# SYNPO2 (PDZ domain-containing protein) in Gallus gallus [F1NH40]

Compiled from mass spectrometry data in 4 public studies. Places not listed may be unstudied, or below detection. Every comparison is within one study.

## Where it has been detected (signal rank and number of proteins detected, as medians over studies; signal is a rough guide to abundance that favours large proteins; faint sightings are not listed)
- breast muscle; no. 160 of 1300 (1 study)
- bursa of Fabricius (Gallus gallus with Reticuloendotheliosis virus); no. 1200 of 5600 (1 study)
- liver; no. 2500 of 5300 (1 study)

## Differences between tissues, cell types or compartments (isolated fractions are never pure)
- migrasomes (collagen) vs cell body [Gallus gallus embryo cells]: 1.4× higher (n=3)